Pyrococcus furiosus PF1913, hypothetical protein PF1913

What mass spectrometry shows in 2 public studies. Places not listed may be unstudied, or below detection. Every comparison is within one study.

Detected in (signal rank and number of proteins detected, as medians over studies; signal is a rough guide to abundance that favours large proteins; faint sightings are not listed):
  cultured cells	#330 of 780 (2 studies, 240 to 420)

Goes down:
  severe heat shock (1 h) vs control — Pyrococcus furiosus DSM 3638 cells — 3.3-fold (n=2)
  severe heat shock (2 h) vs control — Pyrococcus furiosus DSM 3638 cells — 1.8-fold (n=2)
  severe heat shock (3 h) vs control — Pyrococcus furiosus DSM 3638 cells — 1.6-fold (n=2)